Title: Serum proteins in adults with active pulmonary tuberculosis compared with healthy controls

Serum was taken from patients with pulmonary tuberculosis at diagnosis and from healthy community controls. Proteins were precipitated with chloroform and methanol, which also inactivates Mycobacterium tuberculosis, then digested and quantified by label-free mass spectrometry. Tuberculosis triggers a systemic inflammatory response, which alters the levels of many liver-made plasma proteins and lipoproteins.

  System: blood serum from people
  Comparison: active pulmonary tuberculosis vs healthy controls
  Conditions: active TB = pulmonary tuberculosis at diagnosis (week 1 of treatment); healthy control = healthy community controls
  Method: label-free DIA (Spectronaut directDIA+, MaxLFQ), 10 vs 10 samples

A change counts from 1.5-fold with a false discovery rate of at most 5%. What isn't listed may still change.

Of 348 proteins compared, 7 were higher and 2 lower in “active TB” than in “healthy control”.

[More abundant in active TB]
  Apolipoprotein(a) (LPA)	4.3×, 9/10 agree
  Immunoglobulin heavy variable 2-26 (IGHV2-26)	2.8×, 10/10 agree
  Immunoglobulin heavy variable 1-69-2 (IGHV1-69-2)	2.7×, 9/9 agree
  Immunoglobulin heavy variable 1-69D (IGHV1-69D)	2.3×, 10/10 agree
  Complement factor H-related protein 5 (CFHR5)	2×, 8/9 agree
  Monocyte differentiation antigen CD14 (CD14)	1.7×, 9/10 agree
  Immunoglobulin heavy variable 5-51 (IGHV5-51)	1.7×, 10/10 agree

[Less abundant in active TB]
  Apolipoprotein C-IV (APOC4)	2.4×, 9/10 agree
  Apolipoprotein A-II (APOA2)	1.6×, 10/10 agree

Soluble CD14, which is shed from activated monocytes, is higher in patients. Apolipoproteins A-II, an HDL component, and C-IV are lower, in keeping with the lipoprotein remodelling seen during inflammation. Apolipoprotein(a) levels are largely set by genotype and vary many-fold between people, and immunoglobulin variable-region usage also differs between individuals, so in groups of this size these rows may partly reflect who was in each group.